Bos taurus RNA helicase (DDX3Y) [A0ABI0P3F2]

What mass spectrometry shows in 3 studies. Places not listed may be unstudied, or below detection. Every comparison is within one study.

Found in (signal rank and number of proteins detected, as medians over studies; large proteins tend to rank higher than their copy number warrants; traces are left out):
* rumen epithelium: rank 340 of 3000 (1 study)
* arcuate nucleus: rank 1200 of 4300 (1 study)
* kidney: rank 1400 of 5200 (1 study)